# PADG_08602 (40S ribosomal protein S2) in Paracoccidioides brasiliensis

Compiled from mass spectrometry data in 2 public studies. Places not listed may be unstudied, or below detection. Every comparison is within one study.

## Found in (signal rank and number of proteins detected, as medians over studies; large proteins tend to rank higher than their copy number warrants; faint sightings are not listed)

* cultured cells [rank 150 of 1800 (1 study)]
* yeast cells [rank 280 of 1200 (1 study)]

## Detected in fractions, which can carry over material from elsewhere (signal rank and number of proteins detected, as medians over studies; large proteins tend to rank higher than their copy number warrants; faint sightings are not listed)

* cultured cells, extracellular vesicles [rank 40 of 660 (1 study)]